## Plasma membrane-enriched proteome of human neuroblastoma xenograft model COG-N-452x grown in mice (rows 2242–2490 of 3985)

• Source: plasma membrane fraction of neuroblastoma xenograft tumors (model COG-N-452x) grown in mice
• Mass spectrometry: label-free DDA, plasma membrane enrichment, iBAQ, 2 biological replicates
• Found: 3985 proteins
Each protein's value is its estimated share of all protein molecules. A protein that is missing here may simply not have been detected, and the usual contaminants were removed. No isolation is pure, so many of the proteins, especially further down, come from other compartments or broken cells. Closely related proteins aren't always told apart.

2242. ROBO2 (Roundabout homolog 2)	15 ppm, detected in 1 of 2, known location: membrane
2243. SLC30A7 (Zinc transporter 7)	15 ppm, detected in 1 of 2, known location: Golgi and cytoplasmic vesicle
2244. NPC1 (NPC intracellular cholesterol transporter 1)	15 ppm, known location: late endosome membrane and lysosome
2245. CTBP2 (C-terminal-binding protein 2)	15 ppm, known location: nucleus and synapse
2246. KIF2A (Kinesin-like protein KIF2A)	15 ppm, known location: cytoplasm and cytoskeleton
2247. GOLGB1 (Golgin subfamily B member 1)	15 ppm, known location: Golgi
2248. POLR2E (DNA-directed RNA polymerases I, II, and III subunit RPABC1)	15 ppm, detected in 1 of 2, known location: nucleus and nucleolus
2249. ANXA4 (Annexin A4)	15 ppm, detected in 1 of 2, known location: zymogen granule membrane
2250. TMEM151B (Transmembrane protein 151B)	15 ppm, known location: membrane
2251. ANKH (Mineralization regulator ANKH)	15 ppm, detected in 1 of 2, known location: cell membrane
2252. GTF3C5 (General transcription factor 3C polypeptide 5)	15 ppm, known location: nucleus
2253. CNOT7 (CCR4-NOT transcription complex subunit 7)	15 ppm, known location: nucleus and cytoplasm
2254. KATNAL2 (Katanin p60 ATPase-containing subunit A-like 2)	15 ppm, detected in 1 of 2, known location: cytoplasm and cytoskeleton
2255. CIAPIN1 (Anamorsin)	15 ppm, known location: cytoplasm and nucleus
2256. MRPL37 (Large ribosomal subunit protein mL37)	15 ppm, known location: mitochondrion
2257. CLDN3 (Claudin-3)	15 ppm, detected in 1 of 2, known location: cell junction and tight junction
2258. PLAA (Phospholipase A-2-activating protein)	15 ppm, known location: nucleus and cytoplasm
2259. CS (Citrate synthase, mitochondrial)	15 ppm, known location: mitochondrion
2260. COMMD9 (COMM domain-containing protein 9)	15 ppm, detected in 1 of 2, known location: nucleus and cytoplasmic vesicle
2261. SRI (Sorcin)	14 ppm, detected in 1 of 2, known location: cytoplasm and sarcoplasmic reticulum membrane
2262. SLC23A2 (Solute carrier family 23 member 2)	14 ppm, known location: cell membrane
2263. PRRC1 (Protein PRRC1)	14 ppm, detected in 1 of 2, known location: Golgi and cytoplasm
2264. CSDE1 (Cold shock domain-containing protein E1)	14 ppm, known location: cytoplasm and stress granule
2265. DLAT (Dihydrolipoyllysine-residue acetyltransferase component of pyruvate dehydrogenase complex, mitochondrial)	14 ppm, known location: mitochondrion
2266. PRKAG1 (5'-AMP-activated protein kinase subunit gamma-1)	14 ppm
2267. PSME3IP1 (PSME3-interacting protein)	14 ppm, known location: nucleus
2268. TTC13 (Tetratricopeptide repeat protein 13)	14 ppm
2269. INA (Alpha-internexin)	14 ppm
2270. FARSB (Phenylalanine--tRNA ligase beta subunit)	14 ppm, known location: cytoplasm
2271. AKT1 (RAC-alpha serine/threonine-protein kinase)	14 ppm, known location: cytoplasm and nucleus
2272. EIF3D (Eukaryotic translation initiation factor 3 subunit D)	14 ppm, known location: cytoplasm
2273. TMEM50B (Transmembrane protein 50B)	14 ppm, detected in 1 of 2, known location: endoplasmic reticulum and Golgi
2274. C1GALT1C1 (C1GALT1-specific chaperone 1)	14 ppm, detected in 1 of 2, known location: membrane
2275. SHD (SH2 domain-containing adapter protein D)	14 ppm
2276. TRA2B (Transformer-2 protein homolog beta)	14 ppm, detected in 1 of 2, known location: nucleus
2277. FYCO1 (FYVE and coiled-coil domain-containing protein 1)	14 ppm, detected in 1 of 2, known location: cytoplasmic vesicle and autophagosome
2278. PLPBP (Pyridoxal phosphate homeostasis protein)	14 ppm, detected in 1 of 2
2279. GLCE (D-glucuronyl C5-epimerase)	14 ppm, known location: Golgi
2280. CRTAP (Cartilage-associated protein)	14 ppm, known location: secreted and extracellular space
2281. TOP1 (DNA topoisomerase 1)	14 ppm, known location: nucleus and nucleolus
2282. NRBP1 (Nuclear receptor-binding protein)	14 ppm, known location: cytoplasm and cell cortex
2283. YME1L1 (ATP-dependent zinc metalloprotease YME1L1)	14 ppm, known location: mitochondrion
2284. DDX52 (Probable ATP-dependent RNA helicase DDX52)	14 ppm, detected in 1 of 2, known location: nucleus and nucleolus
2285. SF3B5 (Splicing factor 3B subunit 5)	14 ppm, detected in 1 of 2, known location: nucleus
2286. PRMT5 (Protein arginine N-methyltransferase 5)	14 ppm, known location: cytoplasm and nucleus
2287. XPR1 (Solute carrier family 53 member 1)	14 ppm, known location: cell membrane
2288. TTC4 (Tetratricopeptide repeat protein 4)	14 ppm, detected in 1 of 2, known location: nucleus and nucleoplasm
2289. PKMYT1 (Membrane-associated tyrosine- and threonine-specific cdc2-inhibitory kinase)	14 ppm, known location: endoplasmic reticulum and Golgi
2290. MGAT2 (Alpha-1,6-mannosyl-glycoprotein 2-beta-N-acetylglucosaminyltransferase)	14 ppm, known location: Golgi
2291. MBOAT2 (Membrane-bound glycerophospholipid O-acyltransferase 2)	14 ppm, known location: endoplasmic reticulum
2292. NUDT3 (Diphosphoinositol polyphosphate phosphohydrolase 1)	14 ppm, known location: cytoplasm and nucleus
2293. GPR89B/GPR89A (Golgi pH regulator B)	14 ppm, known location: Golgi
2294. ITGA6 (Integrin alpha-6)	14 ppm, known location: cell membrane
2295. SULF2 (Extracellular sulfatase Sulf-2)	14 ppm, known location: endoplasmic reticulum and Golgi
2296. ETNK1 (Ethanolamine kinase 1)	14 ppm, known location: cytoplasm
2297. DNAJC9 (DnaJ homolog subfamily C member 9)	14 ppm, known location: nucleus and cytoplasm
2298. PCDHB16 (Protocadherin beta-16)	14 ppm, known location: membrane
2299. PHOX2A (Paired mesoderm homeobox protein 2A)	14 ppm, known location: nucleus
2300. STAT1 (Signal transducer and activator of transcription 1-alpha/beta)	14 ppm, known location: cytoplasm and nucleus
2301. ECHS1 (Enoyl-CoA hydratase, mitochondrial)	14 ppm, known location: mitochondrion
2302. CTNNBL1 (Beta-catenin-like protein 1)	14 ppm, known location: nucleus and cytoplasm
2303. NECTIN1 (Nectin-1)	14 ppm, detected in 1 of 2, known location: cell membrane and cell junction
2304. EXOSC5 (Exosome complex component RRP46)	14 ppm, detected in 1 of 2, known location: nucleus and nucleolus
2305. LONP1 (Lon protease homolog, mitochondrial)	14 ppm, known location: mitochondrion
2306. PSMG1 (Proteasome assembly chaperone 1)	14 ppm, known location: cytoplasm and endoplasmic reticulum
2307. MCTS1 (Malignant T-cell-amplified sequence 1)	14 ppm, detected in 1 of 2, known location: cytoplasm
2308. SMIM7 (Small integral membrane protein 7)	14 ppm, detected in 1 of 2, known location: membrane
2309. SEMA4C (Semaphorin-4C)	14 ppm, known location: postsynaptic density membrane and cytoplasmic vesicle
2310. PAPSS1 (Bifunctional 3'-phosphoadenosine 5'-phosphosulfate synthase 1)	14 ppm
2311. MTX1 (Metaxin-1)	14 ppm, known location: membrane and mitochondrion
2312. NDUFAF3 (NADH dehydrogenase [ubiquinone] 1 alpha subcomplex assembly factor 3)	14 ppm, detected in 1 of 2, known location: nucleus and mitochondrion
2313. DNAJC7 (DnaJ homolog subfamily C member 7)	14 ppm, detected in 1 of 2, known location: cytoplasm and nucleus
2314. POLR1C (DNA-directed RNA polymerases I and III subunit RPAC1)	14 ppm, known location: nucleus and nucleolus
2315. SLC25A24 (Mitochondrial adenyl nucleotide antiporter SLC25A24)	14 ppm, known location: mitochondrion
2316. ASIC1 (Acid-sensing ion channel 1)	14 ppm, known location: cell membrane and postsynaptic cell membrane
2317. GEMIN5 (Gem-associated protein 5)	14 ppm, known location: nucleus and nucleoplasm
2318. CPT1C (Palmitoyl thioesterase CPT1C)	14 ppm, known location: cell projection and dendrite
2319. PRUNE1 (Exopolyphosphatase PRUNE1)	14 ppm, known location: cytoplasm and nucleus
2320. TIMM10 (Mitochondrial import inner membrane translocase subunit Tim10)	13 ppm, detected in 1 of 2, known location: mitochondrion
2321. RNF121 (E3 ubiquitin ligase RNF121)	13 ppm, detected in 1 of 2, known location: endoplasmic reticulum
2322. NANS (N-acetylneuraminate-9-phosphate synthase)	13 ppm
2323. P3H1 (Prolyl 3-hydroxylase 1)	13 ppm, known location: endoplasmic reticulum and secreted
2324. PCBP3 (Poly(rC)-binding protein 3)	13 ppm, known location: cytoplasm
2325. TMEM59 (Transmembrane protein 59)	13 ppm, detected in 1 of 2, known location: late endosome membrane and lysosome
2326. MGRN1 (E3 ubiquitin-protein ligase MGRN1)	13 ppm, known location: early endosome and cytoplasm
2327. CYBB (NADPH oxidase 2)	13 ppm, known location: cell membrane
2328. CPSF6 (Cleavage and polyadenylation specificity factor subunit 6)	13 ppm, known location: nucleus and nucleoplasm
2329. CACNB1 (Voltage-dependent L-type calcium channel subunit beta-1)	13 ppm, known location: cell membrane and sarcolemma
2330. PNKD (Probable thioesterase PNKD)	13 ppm, detected in 1 of 2, known location: cell membrane and mitochondrion
2331. LPCAT2 (Lysophosphatidylcholine acyltransferase 2)	13 ppm, known location: endoplasmic reticulum and Golgi
2332. NCBP1 (Nuclear cap-binding protein subunit 1)	13 ppm, known location: nucleus and cytoplasm
2333. GID8 (Glucose-induced degradation protein 8 homolog)	13 ppm, detected in 1 of 2, known location: cytoplasm and nucleus
2334. UBXN6 (UBX domain-containing protein 6)	13 ppm, detected in 1 of 2, known location: cytoplasm and cytosol
2335. NPLOC4 (Nuclear protein localization protein 4 homolog)	13 ppm, known location: cytoplasm and cytosol
2336. STK11IP (Serine/threonine-protein kinase 11-interacting protein)	13 ppm, known location: cytoplasm
2337. CBFB (Core-binding factor subunit beta)	13 ppm, detected in 1 of 2, known location: nucleus
2338. PON1 (Serum paraoxonase/arylesterase 1)	13 ppm, detected in 1 of 2, known location: secreted and extracellular space
2339. ZYX (Zyxin)	13 ppm, detected in 1 of 2, known location: cytoplasm and cytoskeleton
2340. PFKP (ATP-dependent 6-phosphofructokinase, platelet type)	13 ppm, known location: cytoplasm
2341. LY6H (Lymphocyte antigen 6H)	13 ppm, detected in 1 of 2, known location: cell membrane
2342. XRN2 (5'-3' exoribonuclease 2)	13 ppm, known location: nucleus and nucleolus
2343. COL6A1 (Collagen alpha-1(VI) chain)	13 ppm, known location: secreted and extracellular space
2344. GLRX5 (Glutaredoxin-related protein 5, mitochondrial)	13 ppm, detected in 1 of 2, known location: mitochondrion
2345. ALDH2 (Aldehyde dehydrogenase, mitochondrial)	13 ppm, known location: mitochondrion
2346. FKBP14 (Peptidyl-prolyl cis-trans isomerase FKBP14)	13 ppm, detected in 1 of 2, known location: endoplasmic reticulum
2347. NEK1 (Serine/threonine-protein kinase Nek1)	13 ppm, detected in 1 of 2, known location: nucleus and cytoplasm
2348. KIF3A (Kinesin-like protein KIF3A)	13 ppm, detected in 1 of 2, known location: cytoplasm and cytoskeleton
2349. UBXN7 (UBX domain-containing protein 7)	13 ppm, known location: nucleus
2350. CEP44 (Centrosomal protein of 44 kDa)	13 ppm, known location: cytoplasm and cytoskeleton
2351. LTA4H (Leukotriene A-4 hydrolase)	13 ppm, known location: cytoplasm
2352. P2RX7 (P2X purinoceptor 7)	13 ppm, known location: cell membrane
2353. SLC25A22 (Mitochondrial glutamate carrier 1)	13 ppm, known location: mitochondrion
2354. FAM234B (Protein FAM234B)	13 ppm, known location: membrane and Golgi
2355. KCTD16 (BTB/POZ domain-containing protein KCTD16)	13 ppm, known location: presynaptic cell membrane and postsynaptic cell membrane
2356. UXS1 (UDP-glucuronic acid decarboxylase 1)	13 ppm, known location: Golgi
2357. MRPL4 (Large ribosomal subunit protein uL4m)	13 ppm, known location: mitochondrion
2358. ABCD3 (ATP-binding cassette sub-family D member 3)	13 ppm, known location: peroxisome
2359. P4HTM (Transmembrane prolyl 4-hydroxylase)	13 ppm, known location: endoplasmic reticulum
2360. NT5DC2 (5'-nucleotidase domain-containing protein 2)	13 ppm, known location: cytoplasm
2361. RFT1 (Man(5)GlcNAc(2)-PP-dolichol translocation protein RFT1)	13 ppm, known location: endoplasmic reticulum
2362. TTC1 (Tetratricopeptide repeat protein 1)	13 ppm
2363. CHD4 (Chromodomain-helicase-DNA-binding protein 4)	13 ppm, known location: nucleus and cytoplasm
2364. UBE2C (Ubiquitin-conjugating enzyme E2 C)	13 ppm, detected in 1 of 2
2365. KGD4 (Alpha-ketoglutarate dehydrogenase component 4)	13 ppm, detected in 1 of 2, known location: mitochondrion
2366. DOLK (Dolichol kinase)	13 ppm, detected in 1 of 2, known location: endoplasmic reticulum
2367. BRD3 (Bromodomain-containing protein 3)	13 ppm, detected in 1 of 2, known location: nucleus and chromosome
2368. AKAP12 (A-kinase anchor protein 12)	13 ppm, known location: cytoplasm and cell cortex
2369. ROR1 (Inactive tyrosine-protein kinase transmembrane receptor ROR1)	13 ppm, known location: membrane and cell projection
2370. TMOD3 (Tropomodulin-3)	13 ppm, known location: cytoplasm and cytoskeleton
2371. SUPT16H (FACT complex subunit SPT16)	13 ppm, known location: nucleus and chromosome
2372. PLXNC1 (Plexin-C1)	13 ppm, known location: membrane
2373. TYW1 (S-adenosyl-L-methionine-dependent tRNA 4-demethylwyosine synthase TYW1)	13 ppm
2374. ZC3HAV1L (Zinc finger CCCH-type antiviral protein 1-like)	13 ppm, detected in 1 of 2
2375. BAG5 (BAG family molecular chaperone regulator 5)	13 ppm
2376. ACAA2 (3-ketoacyl-CoA thiolase, mitochondrial)	13 ppm, detected in 1 of 2, known location: mitochondrion
2377. ARHGEF7 (Rho guanine nucleotide exchange factor 7)	13 ppm, known location: cell junction and focal adhesion
2378. SLC4A8 (Electroneutral sodium bicarbonate exchanger 1)	13 ppm, known location: apical cell membrane and basolateral cell membrane
2379. MYO1D (Unconventional myosin-Id)	13 ppm, known location: cytoplasm and perikaryon
2380. CENPM (Centromere protein M)	13 ppm, detected in 1 of 2, known location: nucleus and cytoplasm
2381. WASF2 (Actin-binding protein WASF2)	13 ppm, known location: cytoplasm and cytoskeleton
2382. CAPN1 (Calpain-1 catalytic subunit)	13 ppm, known location: cytoplasm and cell membrane
2383. ANKLE2 (Ankyrin repeat and LEM domain-containing protein 2)	13 ppm, known location: endoplasmic reticulum
2384. TP53RK (EKC/KEOPS complex subunit TP53RK)	13 ppm, known location: cytoplasm and nucleus
2385. BMERB1 (bMERB domain-containing protein 1)	13 ppm, detected in 1 of 2
2386. RBMX (RNA-binding motif protein, X chromosome)	13 ppm, detected in 1 of 2, known location: nucleus
2387. ADCY3 (Adenylate cyclase type 3)	12 ppm, detected in 1 of 2, known location: cell membrane and cytoplasm
2388. GRPEL1 (GrpE protein homolog 1, mitochondrial)	12 ppm, known location: mitochondrion
2389. DDX17 (Probable ATP-dependent RNA helicase DDX17)	12 ppm, known location: nucleus and nucleolus
2390. DCLK2 (Serine/threonine-protein kinase DCLK2)	12 ppm, detected in 1 of 2, known location: cytoplasm and cytoskeleton
2391. ARPC1B (Actin-related protein 2/3 complex subunit 1B)	12 ppm, detected in 1 of 2, known location: cytoplasm and cytoskeleton
2392. CBX5 (Chromobox protein homolog 5)	12 ppm, detected in 1 of 2, known location: nucleus and chromosome
2393. DAGLB (Diacylglycerol lipase-beta)	12 ppm, known location: cell membrane
2394. XPO7 (Exportin-7)	12 ppm, known location: cytoplasm and nucleus
2395. NCAPH (Condensin complex subunit 2)	12 ppm, known location: nucleus and cytoplasm
2396. FUS (RNA-binding protein FUS)	12 ppm, known location: nucleus
2397. PCDHB14 (Protocadherin beta-14)	12 ppm, known location: cell membrane
2398. SART3 (Spliceosome associated factor 3, U4/U6 recycling protein)	12 ppm, known location: nucleus and nucleoplasm
2399. SLC7A14 (Solute carrier family 7 member 14)	12 ppm, known location: lysosome
2400. CNOT9 (CCR4-NOT transcription complex subunit 9)	12 ppm, known location: nucleus and cytoplasm
2401. CTU1 (Cytoplasmic tRNA 2-thiolation protein 1)	12 ppm, detected in 1 of 2, known location: cytoplasm
2402. PYCR1 (Pyrroline-5-carboxylate reductase 1, mitochondrial)	12 ppm, detected in 1 of 2, known location: mitochondrion
2403. ECSIT (Evolutionarily conserved signaling intermediate in Toll pathway, mitochondrial)	12 ppm, known location: cytoplasm and nucleus
2404. MMP14 (Matrix metalloproteinase-14)	12 ppm, detected in 1 of 2, known location: cell membrane and melanosome
2405. EIF3E (Eukaryotic translation initiation factor 3 subunit E)	12 ppm, known location: cytoplasm and nucleus
2406. LRRC8B (Volume-regulated anion channel subunit LRRC8B)	12 ppm, known location: cell membrane and endoplasmic reticulum
2407. SLC27A2 (Long-chain fatty acid transport protein 2)	12 ppm, detected in 1 of 2, known location: endoplasmic reticulum and peroxisome
2408. PPM1B (Protein phosphatase 1B)	12 ppm, known location: cytoplasm and cytosol
2409. ASMTL (Probable bifunctional dTTP/UTP pyrophosphatase/methyltransferase protein)	12 ppm
2410. PSMD9 (26S proteasome non-ATPase regulatory subunit 9)	12 ppm, detected in 1 of 2
2411. XPOT (Exportin-T)	12 ppm, known location: nucleus and cytoplasm
2412. LIX1L (LIX1-like protein)	12 ppm, detected in 1 of 2
2413. FGB (Fibrinogen beta chain)	12 ppm, detected in 1 of 2, known location: secreted
2414. USP22 (Ubiquitin carboxyl-terminal hydrolase 22)	12 ppm, detected in 1 of 2, known location: nucleus and cytoplasm
2415. LUC7L (Putative RNA-binding protein Luc7-like 1)	12 ppm
2416. VPS26B (Vacuolar protein sorting-associated protein 26B)	12 ppm, known location: cytoplasm and membrane
2417. DYNC1LI1 (Cytoplasmic dynein 1 light intermediate chain 1)	12 ppm, known location: cytoplasm and chromosome
2418. ECHDC1 (Ethylmalonyl-CoA decarboxylase)	12 ppm, known location: cytoplasm and cytosol
2419. ARHGEF11 (Rho guanine nucleotide exchange factor 11)	12 ppm, detected in 1 of 2, known location: cytoplasm and membrane
2420. QTRT1 (Queuine tRNA-ribosyltransferase catalytic subunit 1)	12 ppm, known location: cytoplasm and mitochondrion
2421. SUCLA2 (Succinate--CoA ligase [ADP-forming] subunit beta, mitochondrial)	12 ppm, known location: mitochondrion
2422. ME1 (NADP-dependent malic enzyme)	12 ppm, detected in 1 of 2, known location: cytoplasm
2423. CLNS1A (Methylosome subunit pICln)	12 ppm, detected in 1 of 2, known location: cytoplasm and cytosol
2424. CTCF (Transcriptional repressor CTCF)	12 ppm, detected in 1 of 2, known location: nucleus and nucleoplasm
2425. EZR (Ezrin)	12 ppm, known location: apical cell membrane and cell projection
2426. EPB41L2 (Band 4.1-like protein 2)	12 ppm, known location: cytoplasm and cytoskeleton
2427. PDCL3 (Phosducin-like protein 3)	12 ppm, known location: cytoplasm and perinuclear region
2428. ELAVL3 (ELAV-like protein 3)	12 ppm, detected in 1 of 2
2429. MIX23 (Protein MIX23)	12 ppm
2430. SEC23B (Protein transport protein Sec23B)	12 ppm, known location: cytoplasmic vesicle and copii-coated vesicle membrane
2431. ATG4B (Cysteine protease ATG4B)	12 ppm, known location: cytoplasm and cytosol
2432. STARD3NL (STARD3 N-terminal-like protein)	12 ppm, detected in 1 of 2, known location: late endosome membrane
2433. SLTM (SAFB-like transcription modulator)	12 ppm, known location: nucleus
2434. STXBP2 (Syntaxin-binding protein 2)	12 ppm, detected in 1 of 2
2435. PYGM (Glycogen phosphorylase, muscle form)	12 ppm
2436. MRPL13 (Large ribosomal subunit protein uL13m)	12 ppm, detected in 1 of 2, known location: mitochondrion
2437. NAXE (NAD(P)H-hydrate epimerase)	12 ppm, detected in 1 of 2, known location: mitochondrion and secreted
2438. NCAPD2 (Condensin complex subunit 1)	12 ppm, known location: nucleus and cytoplasm
2439. SF3B1 (Splicing factor 3B subunit 1)	12 ppm, known location: nucleus
2440. SF3B3 (Splicing factor 3B subunit 3)	12 ppm, known location: nucleus
2441. C6orf89 (Bombesin receptor-activated protein C6orf89)	12 ppm, known location: Golgi and midbody
2442. TENM3 (Teneurin-3)	12 ppm, known location: cell membrane and cell projection
2443. PPP4C (Serine/threonine-protein phosphatase 4 catalytic subunit)	12 ppm, known location: cytoplasm and nucleus
2444. MPP3 (MAGUK p55 subfamily member 3)	12 ppm, known location: cell membrane and apical cell membrane
2445. NUP58 (Nucleoporin p58/p45)	12 ppm, detected in 1 of 2, known location: nucleus and nuclear pore complex
2446. HDHD5 (Haloacid dehalogenase-like hydrolase domain-containing 5)	12 ppm
2447. SV2C (Synaptic vesicle glycoprotein 2C)	12 ppm, known location: cytoplasmic vesicle and secretory vesicle
2448. DCTN4 (Dynactin subunit 4)	12 ppm, known location: cytoplasm and cytoskeleton
2449. SPART (Spartin)	12 ppm, known location: cytoplasm and midbody
2450. SGCB (Beta-sarcoglycan)	12 ppm, known location: cell membrane and sarcolemma
2451. BAG2 (BAG family molecular chaperone regulator 2)	12 ppm, detected in 1 of 2
2452. TRMT61A (tRNA (adenine(58)-N(1))-methyltransferase catalytic subunit TRMT61A)	12 ppm, known location: nucleus
2453. P2RX4 (P2X purinoceptor 4)	12 ppm, known location: cell membrane and lysosome
2454. SRPK1 (SRSF protein kinase 1)	12 ppm, known location: cytoplasm and nucleus
2455. NUP133 (Nuclear pore complex protein Nup133)	12 ppm, known location: nucleus and nuclear pore complex
2456. PDGFRB (Platelet-derived growth factor receptor beta)	12 ppm, known location: cell membrane and cytoplasmic vesicle
2457. ARIH1 (E3 ubiquitin-protein ligase ARIH1)	11 ppm, known location: cytoplasm and nucleus
2458. EHD2 (EH domain-containing protein 2)	11 ppm, known location: cell membrane and membrane
2459. GFPT1 (Glutamine--fructose-6-phosphate aminotransferase [isomerizing] 1)	11 ppm
2460. NIT2 (Omega-amidase NIT2)	11 ppm, known location: cytoplasm
2461. NUDT12 (NAD-capped RNA hydrolase NUDT12)	11 ppm, known location: cytoplasm and peroxisome
2462. SNRPA1 (U2 small nuclear ribonucleoprotein A')	11 ppm, detected in 1 of 2, known location: nucleus
2463. MCC (Colorectal mutant cancer protein)	11 ppm, known location: cell membrane and cell projection
2464. LRFN4 (Leucine-rich repeat and fibronectin type-III domain-containing protein 4)	11 ppm, known location: membrane
2465. MYO5A (Unconventional myosin-Va)	11 ppm
2466. PLEKHH3 (Pleckstrin homology domain-containing family H member 3)	11 ppm
2467. ZC3HC1 (Zinc finger C3HC-type protein 1)	11 ppm, known location: nucleus
2468. TMEM65 (Transmembrane protein 65)	11 ppm, detected in 1 of 2, known location: cell membrane and mitochondrion
2469. NUP88 (Nuclear pore complex protein Nup88)	11 ppm, known location: nucleus and nuclear pore complex
2470. UBE2R2 (Ubiquitin-conjugating enzyme E2 R2)	11 ppm, detected in 1 of 2
2471. CENPV (Centromere protein V)	11 ppm, detected in 1 of 2, known location: chromosome and centromere
2472. EFTUD2 (116 kDa U5 small nuclear ribonucleoprotein component)	11 ppm, known location: nucleus
2473. HTRA2 (Serine protease HTRA2, mitochondrial)	11 ppm, detected in 1 of 2, known location: mitochondrion and endoplasmic reticulum
2474. TELO2 (Telomere length regulation protein TEL2 homolog)	11 ppm, known location: cytoplasm and membrane
2475. APPL1 (DCC-interacting protein 13-alpha)	11 ppm, known location: early endosome membrane and nucleus
2476. MAP2 (Microtubule-associated protein 2)	11 ppm, known location: cytoplasm and cytoskeleton
2477. ANO8 (Anoctamin-8)	11 ppm, known location: cell membrane
2478. CERS4 (Ceramide synthase 4)	11 ppm, known location: endoplasmic reticulum
2479. SCG5 (Neuroendocrine protein 7B2)	11 ppm, detected in 1 of 2, known location: secreted
2480. CLPB (Mitochondrial disaggregase)	11 ppm, known location: mitochondrion
2481. TIGAR (Fructose-2,6-bisphosphatase TIGAR)	11 ppm, known location: cytoplasm and nucleus
2482. HDAC2 (Histone deacetylase 2)	11 ppm, detected in 1 of 2, known location: nucleus and cytoplasm
2483. MRPL44 (Large ribosomal subunit protein mL44)	11 ppm, known location: mitochondrion
2484. TMPPE (Transmembrane protein with metallophosphoesterase domain)	11 ppm, detected in 1 of 2, known location: membrane
2485. NUP205 (Nuclear pore complex protein Nup205)	11 ppm, known location: nucleus and nuclear pore complex
2486. ACVR1 (Activin receptor type-1)	11 ppm, known location: membrane
2487. MRE11 (Double-strand break repair protein MRE11)	11 ppm, known location: nucleus and chromosome
2488. KCNMA1 (Calcium-activated potassium channel subunit alpha-1)	11 ppm, known location: cell membrane
2489. AP3S1 (AP-3 complex subunit sigma-1)	11 ppm, detected in 1 of 2, known location: Golgi and cytoplasmic vesicle membrane
2490. CSNK1G3 (Casein kinase I isoform gamma-3)	11 ppm, known location: cytoplasm